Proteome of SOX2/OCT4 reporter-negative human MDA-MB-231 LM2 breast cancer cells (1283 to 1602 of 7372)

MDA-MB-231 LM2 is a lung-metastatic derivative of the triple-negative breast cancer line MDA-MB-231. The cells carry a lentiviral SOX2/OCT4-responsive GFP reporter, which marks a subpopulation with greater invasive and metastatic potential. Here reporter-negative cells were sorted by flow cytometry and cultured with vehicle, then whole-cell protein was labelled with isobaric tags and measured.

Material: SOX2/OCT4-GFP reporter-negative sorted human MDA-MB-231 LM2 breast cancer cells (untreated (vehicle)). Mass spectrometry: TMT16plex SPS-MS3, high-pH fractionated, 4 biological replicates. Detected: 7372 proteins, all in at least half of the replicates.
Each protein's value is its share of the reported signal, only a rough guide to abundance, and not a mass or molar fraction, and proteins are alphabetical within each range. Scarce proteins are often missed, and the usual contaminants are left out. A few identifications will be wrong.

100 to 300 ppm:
symbol	protein name
ABCC1	Multidrug resistance-associated protein 1
ACADVL	Very long-chain specific acyl-CoA dehydrogenase, mitochondrial
ACAP2	Arf-GAP with coiled-coil, ANK repeat and PH domain-containing protein 2
ACSL3	cDNA, FLJ95462, highly similar to Homo sapiens fatty-acid-Coenzyme A ligase, long-chain 3 (FACL3),mRNA
ADGRE5	Adhesion G protein-coupled receptor E5
ADSL	Adenylosuccinate lyase
AFG2B	ATPase family gene 2 protein homolog B
AKAP8	A-kinase anchor protein 8
AKAP8L	A-kinase anchor protein 8-like
AKR1B1	Aldo-keto reductase family 1 member B1
ANAPC1	Anaphase-promoting complex subunit 1
ANAPC7	Anaphase-promoting complex subunit 7
ANKHD1	Ankyrin repeat and KH domain-containing protein 1
ANKRD28	Serine/threonine-protein phosphatase 6 regulatory ankyrin repeat subunit A
ANKRD50	Ankyrin repeat domain-containing protein 50
ANXA11	Annexin A11
APEX1	DNA-(apurinic or apyrimidinic site) lyase
APP	Amyloid beta A4 protein isoform a
ARHGEF10	Rho guanine nucleotide exchange factor 10
ARHGEF28	ARHGEF28
ARPC1A	Actin-related protein 2/3 complex subunit
ARPC4	Actin-related protein 2/3 complex subunit 4
ARPC5	Actin-related protein 2/3 complex subunit 5
ASNA1	
ASPM	Abnormal spindle-like microcephaly-associated protein
ATG7	Ubiquitin-like modifier-activating enzyme ATG7
AZI1	5-azacytidine induced 1
BAG5	BCL2-associated athanogene 5
BLTP3B	Bridge-like lipid transfer protein family member 3B
BRIP1	Fanconi anemia group J protein
C9orf78	Splicing factor C9orf78
CAB39	Calcium-binding protein 39
CALD1	Caldesmon
CAMK2G	Calcium/calmodulin-dependent protein kinase type II subunit gamma
CAPN7	Calpain-7
CCDC88A	Girdin
CDC42BPA	Serine/threonine-protein kinase MRCK alpha
CDKN2AIP	CDKN2A-interacting protein
CHAF1B	Chromatin assembly factor 1 subunit B
CHD2	Chromodomain-helicase-DNA-binding protein 2
CLASP2	CLIP-associating protein 2
CMPK1	UMP-CMP kinase
CMTR1	Cap-specific mRNA (nucleoside-2'-O-)-methyltransferase 1
COLGALT1	Procollagen galactosyltransferase 1
COPG2	Coatomer subunit gamma-2
CORO7	Coronin-7
CPSF1	Cleavage and polyadenylation specificity factor subunit 1
CPSF2	Cleavage and polyadenylation specificity factor subunit 2
CPSF3	Cleavage and polyadenylation specificity factor subunit 3
CSGALNACT2	Chondroitin sulfate N-acetylgalactosaminyltransferase 2
CSNK2A1	Casein kinase II subunit alpha
CSNK2A2	Casein kinase II subunit alpha'
CSTF2T	Cleavage stimulation factor subunit 2 tau variant
CTNNB1	cDNA FLJ59565, highly similar to Beta-catenin
CUL4A	Cullin-4A
CYCS	Cytochrome c
DCAF1	DDB1- and CUL4-associated factor 1
DCTN2	Dynactin 2 (P50), isoform CRA_c
DDX17	Probable ATP-dependent RNA helicase DDX17
DDX39B	
DDX47	HCG27698, isoform CRA_a
DLG5	Disks large homolog 5
DNAAF5	Dynein axonemal assembly factor 5
DNAJB1	DnaJ homolog subfamily B member 1
DNAJC8	DnaJ homolog subfamily C member 8
DOCK1	DOCK1
DPYD	Dihydropyrimidine dehydrogenase [NADP(+)]
DUT	Deoxyuridine 5'-triphosphate nucleotidohydrolase, mitochondrial
DYNC1I2	Cytoplasmic dynein 1 intermediate chain 2
EDC4	Enhancer of mRNA-decapping protein 4
EHMT1	Histone-lysine N-methyltransferase EHMT1
EIF2AK2	eIF2AK2 protein
EIF2B3	Translation initiation factor eIF2B subunit gamma
EIF3J	Eukaryotic translation initiation factor 3 subunit J
EIF4A3	Eukaryotic initiation factor 4A-III
EMSY	BRCA2-interacting transcriptional repressor EMSY
EP300	Histone acetyltransferase p300
EPS8	Epidermal growth factor receptor kinase substrate 8
ESD	S-formylglutathione hydrolase
ESF1	ESF1 homolog
EWSR1	RNA-binding protein EWS
EXOC4	Exocyst complex component 4
EXOC6	Exocyst complex component 6
EXOC8	Exocyst complex component 8
FAM114A2	Protein FAM114A2
FAM120C	Constitutive coactivator of PPAR-gamma-like protein 2
FAM3C	Protein FAM3C
FIP1L1	Pre-mRNA 3'-end-processing factor FIP1
FKBP15	Peptidylprolyl isomerase
FKBP3	Peptidyl-prolyl cis-trans isomerase FKBP3
FMNL3	Formin-like protein 3
FNBP1L	Formin-binding protein 1-like
G6PD	Glucose-6-phosphate 1-dehydrogenase
GALNT7	N-acetylgalactosaminyltransferase 7
GCLC	Glutamate--cysteine ligase catalytic subunit
GIGYF2	Trinucleotide repeat containing 15, isoform CRA_a
GIPC1	PDZ domain-containing protein GIPC1
GOPC	Golgi-associated PDZ and coiled-coil motif-containing protein
GPATCH8	G patch domain-containing protein 8
GRSF1	G-rich sequence factor 1
GSN	Gelsolin
GSTM2	Glutathione S-transferase
H0YHG0	DnaJ homolog subfamily C member 14
HADHB	Trifunctional enzyme subunit beta, mitochondrial
hCG_23833	HCG23833, isoform CRA_b
HMBS	Porphobilinogen deaminase
HMGCS1	3-hydroxy-3-methylglutaryl coenzyme A synthase
HMGN5	High mobility group nucleosome-binding domain-containing protein 5
HNRNPR	Heterogeneous nuclear ribonucleoprotein R
HOOK3	Protein Hook homolog 3
ILVBL	2-hydroxyacyl-CoA lyase 2
IMMT	MICOS complex subunit MIC60
INCENP	Inner centromere protein
INTS4	Integrator complex subunit 4
IPO11	Importin-11
ITGA1	Integrin alpha-1
ITSN1	Intersectin-1
KANK2	KN motif and ankyrin repeat domain-containing protein 2
KIAA1217	Sickle tail protein homolog
KIF22	Kinesin-like protein KIF22
KIF3B	Kinesin-like protein KIF3B
KNL1	Outer kinetochore KNL1 complex subunit KNL1
KPNA4	Importin subunit alpha-3
KYNU	Kynureninase
LAMB3	Laminin subunit beta-3
LAMC1	Laminin subunit gamma-1
LAS1L	Ribosomal biogenesis protein LAS1L
LEMD3	Inner nuclear membrane protein Man1
LETM1	Mitochondrial proton/calcium exchanger protein
LIG3	DNA ligase 3
LMAN1	Protein ERGIC-53
LNPK	Endoplasmic reticulum junction formation protein lunapark
LPP	Lipoma-preferred partner
LRRC40	Leucine-rich repeat-containing protein 40
LRRC47	Leucine-rich repeat-containing protein 47
LRSAM1	Leucine rich repeat and sterile alpha motif containing 1, isoform CRA_a
LSM4	U6 snRNA-associated Sm-like protein LSm4
MAP2K2	Dual specificity mitogen-activated protein kinase kinase 2
MAP2K3	Dual specificity mitogen-activated protein kinase kinase 3
MAP3K20	Mitogen-activated protein kinase kinase kinase 20
MAP7D1	MAP7 domain-containing protein 1
MAPK1	Mitogen-activated protein kinase
MARK3	MAP/microtubule affinity-regulating kinase 3
MAT2A	S-adenosylmethionine synthase isoform type-2
MCTS1	Malignant T-cell-amplified sequence 1
ME1	NADP-dependent malic enzyme
MED14	Mediator of RNA polymerase II transcription subunit 14
MED23	Mediator of RNA polymerase II transcription subunit 23
MFGE8	Milk fat globule-EGF factor 8 protein, isoform CRA_a
MICAL3	[F-actin]-monooxygenase MICAL3
MPST	3-mercaptopyruvate sulfurtransferase
MRE11	Double-strand break repair protein MRE11
NAA35	cDNA FLJ77588, highly similar to Homo sapiens MAK10 homolog, amino-acid N-acetyltransferase subunit, (S. cerevisiae) (MAK10), mRNA
NAE1	NEDD8-activating enzyme E1 regulatory subunit
NAPG	Gamma-soluble NSF attachment protein
NEDD4	E3 ubiquitin-protein ligase
NEK9	Serine/threonine-protein kinase Nek9
NELFB	Negative elongation factor B
NEXN	Nexilin
NMT2	Glycylpeptide N-tetradecanoyltransferase
NOC2L	cDNA FLJ14222 fis, clone NT2RP3003992, highly similar to Nucleolar complex protein 2 homolog
NOL8	Nucleolar protein 8
NOP9	Nucleolar protein 9
NT5C3A	5'-nucleotidase
NUF2	Kinetochore protein Nuf2
NUP37	Nucleoporin Nup37
NXF1	Nuclear RNA export factor 1
OSBPL3	Oxysterol-binding protein-related protein 3
OXSR1	Serine/threonine-protein kinase OSR1
P4HA2	p4HA2 protein
PAK4	Non-specific serine/threonine protein kinase
PAPSS1	Bifunctional 3'-phosphoadenosine 5'-phosphosulfate synthase 1
PARVA	Alpha-parvin
PBDC1	Protein PBDC1
PBK	Epididymis luminal protein 164
PCNP	PEST proteolytic signal-containing nuclear protein
PFKL	ATP-dependent 6-phosphofructokinase, liver type
PFKM	ATP-dependent 6-phosphofructokinase, muscle type
PGM2	Phosphopentomutase
PHC2	cDNA FLJ56430, highly similar to Polyhomeotic-like protein 2
PHF6	PHD finger protein 6
PHLDB2	Pleckstrin homology-like domain family B member 2
PIK3C3	Phosphatidylinositol 3-kinase catalytic subunit type 3
PITRM1	Presequence protease, mitochondrial
PLXNA1	Plexin-A1
PNKP	Bifunctional polynucleotide phosphatase/kinase
PODXL	Podocalyxin
POLDIP3	Polymerase delta-interacting protein 3
POP1	Ribonucleases P/MRP protein subunit POP1
PPL	Periplakin
PPP1CA	Serine/threonine-protein phosphatase PP1-alpha catalytic subunit
PPP1R18	HCG1821276, isoform CRA_a
PPP1R7	Protein phosphatase 1, regulatory subunit 7, isoform CRA_b
PPP6C	Serine/threonine-protein phosphatase 6 catalytic subunit
PRDX3	Thioredoxin-dependent peroxide reductase, mitochondrial
PRIM1	DNA primase
PRIM2	DNA primase large subunit
PRKAR2A	cDNA FLJ75444, highly similar to Homo sapiens protein kinase, cAMP-dependent, regulatory, type II, alpha (PRKAR2A), mRNA
PRKCA	Protein kinase C alpha type
PRPF31	U4/U6 small nuclear ribonucleoprotein Prp31
PRPF4	cDNA, FLJ93619, highly similar to Homo sapiens PRP4 pre-mRNA processing factor 4 homolog (yeast) (PRPF4), mRNA
PRPS1	Ribose-phosphate pyrophosphokinase 1
PRXL2A	Peroxiredoxin-like 2A
PSAT1	Phosphoserine aminotransferase
PSMA4	Proteasome subunit alpha type-4
PSMA5	Proteasome subunit alpha type
PSMB2	Proteasome subunit beta type-2
PSMB7	Proteasome subunit beta
PSMC4	Proteasome (Prosome, macropain) 26S subunit, ATPase, 4, isoform CRA_b
PSMD8	26S proteasome non-ATPase regulatory subunit 8
PSME3	Epididymis secretory protein Li 283
PSME4	Proteasome activator complex subunit 4
PTPRS	Receptor-type tyrosine-protein phosphatase S
PURB	Transcriptional regulator protein Pur-beta
RAB10	Ras-related protein Rab-10
RAB11A	RAB11A, member RAS oncogene family, isoform CRA_a
RAB18	Ras-related protein Rab-18
RABGEF1	Rab5 GDP/GTP exchange factor
RABGGTA	Geranylgeranyl transferase type-2 subunit alpha
RBBP7	RBBP7 protein
RBM15	RNA-binding protein 15
RBM17	RNA binding motif protein 17, isoform CRA_a
RBM6	cDNA FLJ76888, highly similar to Homo sapiens RNA binding motif protein 6 (RBM6), mRNA
RFC1	Replication factor C subunit 1
RFC2	Replication factor C subunit 2
RFC4	Replication factor C subunit 4
RFC5	RFC5 protein
RHEB	Ras homolog enriched in brain
RHOA	Epididymis secretory sperm binding protein
RICTOR	Rapamycin-insensitive companion of mTOR
RIOK2	Serine/threonine-protein kinase RIO2
RMDN1	Regulator of microtubule dynamics protein 1
RNMT	mRNA cap guanine-N(7) methyltransferase
RPL10	Large ribosomal subunit protein uL16
RPL30	Ribosomal protein L30, isoform CRA_b
RPL32	60S ribosomal protein L32
RPL35A	Large ribosomal subunit protein eL33
RPS12	Small ribosomal subunit protein eS12
RPS13	Small ribosomal subunit protein uS15
RPS15	40S ribosomal protein S15
RPS23	Ribosomal protein S23, isoform CRA_a
RPS25	Small ribosomal subunit protein eS25
RPS9	40S ribosomal protein S9
SACM1L	Phosphatidylinositol-3-phosphatase SAC1
SCAF8	cDNA FLJ56906, highly similar to RNA-binding protein 16
SDAD1	Protein SDA1
SEL1L	Protein sel-1 homolog 1
SEPTIN2	Septin-2
SKA1	SKA complex subunit 1
SKP1	S-phase kinase-associated protein 1
SLC1A5	Neutral amino acid transporter B(0)
SLC25A24	Mitochondrial adenyl nucleotide antiporter SLC25A24
SLC25A5	ADP/ATP translocase 2
SLC27A4	Long-chain fatty acid transport protein 4
SLMAP	Sarcolemmal membrane-associated protein
SMARCE1	SWI/SNF-related matrix-associated actin-dependent regulator of chromatin subfamily E member 1
SMC5	Structural maintenance of chromosomes protein 5
SMG1	Serine/threonine-protein kinase SMG1
SMG8	Nonsense-mediated mRNA decay factor SMG8
SMTN	Smoothelin
SNRPA	U1 small nuclear ribonucleoprotein A
SNRPB	Small nuclear ribonucleoprotein-associated proteins B and B'
SNX17	cDNA FLJ56223, highly similar to Sorting nexin-17
SNX6	Sorting nexin
SPATS2L	SPATS2-like protein
SPG20	cDNA FLJ75882, highly similar to Homo sapiens spastic paraplegia 20, spartin (Troyer syndrome) (SPG20), mRNA
SRPK1	cDNA FLJ78127, highly similar to Homo sapiens SFRS protein kinase 1 (SRPK1), mRNA
SRSF11	Serine/arginine-rich splicing factor 11
SRSF4	Splicing factor, arginine/serine-rich 4, isoform CRA_b
STAU2	Staufen, RNA binding protein, homolog 2 (Drosophila), isoform CRA_b
STXBP3	Syntaxin-binding protein 3
SUGP1	SURP and G-patch domain-containing protein 1
SYNE1	Nesprin-1
SYNM	Synemin
TACC1	Transforming acidic coiled-coil-containing protein 1
TACC3	Transforming acidic coiled-coil-containing protein 3
TARDBP	TDP43 isoform H
TBC1D9B	TBC1 domain family, member 9B
TDP1	Tyrosyl-DNA phosphodiesterase 1
TGOLN2	Trans-Golgi network integral membrane protein 2
THOC3	THO complex subunit 3
THOC5	THO complex subunit 5
THYN1	Thymocyte nuclear protein 1, isoform CRA_a
TNC	Tenascin C (Hexabrachion), isoform CRA_a
TPD52L2	Tumor protein D54
TPT1	Translationally-controlled tumor protein
TRIP6	Thyroid receptor-interacting protein 6
TSC1	Hamartin
TSR1	Pre-rRNA-processing protein TSR1 homolog
TUBB6	Tubulin beta-6 chain
TUT7	Terminal uridylyltransferase 7
TWF2	Twinfilin-2
UBASH3B	Ubiquitin-associated and SH3 domain-containing protein B
UBE3A	Ubiquitin-protein ligase E3A
UBE4A	Ubiquitin conjugation factor E4 A
URB2	Unhealthy ribosome biogenesis protein 2 homolog
USP13	Ubiquitin carboxyl-terminal hydrolase 13
USP34	Ubiquitin carboxyl-terminal hydrolase 34
USP48	Ubiquitin specific peptidase 48
UTP25	U3 small nucleolar RNA-associated protein 25 homolog
VASP	Vasodilator-stimulated phosphoprotein isoform 2
VAV2	Guanine nucleotide exchange factor VAV2
VIRMA	Protein virilizer homolog
VPS13A	Intermembrane lipid transfer protein VPS13A
VPS13C	Intermembrane lipid transfer protein VPS13C
VPS29	Vacuolar protein sorting-associated protein 29
VPS33B	Vacuolar protein sorting 33-like protein B isoform 1
VPS4B	Vacuolar protein sorting 4B (Yeast), isoform CRA_a
VPS53	Vacuolar protein sorting-associated protein 53 homolog
VRK1	Serine/threonine-protein kinase VRK1
WDR12	Ribosome biogenesis protein WDR12
WDR43	WD repeat-containing protein 43
WDR75	WD repeat-containing protein 75
YTHDF3	cDNA FLJ35762 fis, clone TESTI2004793, moderately similar to Homo sapiens NY-REN-2 antigen mRNA
YWHAH	Tyrosine 3-monooxygenase/tryptophan 5-monooxygenase activation protein, eta polypeptide, isoform CRA_b
ZC3H11A	cDNA FLJ58196, highly similar to Zinc finger CCCH domain-containing protein 11A
ZMYM4	Zinc finger MYM-type protein 4
ZNF259	cDNA FLJ60173, highly similar to Zinc-finger protein ZPR1
ZNF318	Zinc finger protein 318
ZNF451	E3 SUMO-protein ligase ZNF451